GPATCH4 (G-patch domain containing 4) in Chlorocebus sabaeus

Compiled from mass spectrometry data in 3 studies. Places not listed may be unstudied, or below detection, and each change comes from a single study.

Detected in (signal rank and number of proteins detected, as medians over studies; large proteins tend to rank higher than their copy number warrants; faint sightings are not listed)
Vero E6 cells (Chlorocebus sabaeus with Severe acute respiratory syndrome coronavirus 2) — no. 2700 of 5200 (2 studies, 1300 to 4100)
Vero E6 cells — no. 2900 of 5100 (2 studies, 1700 to 4200)
COS-7 cells — no. 4800 of 7900 (1 study)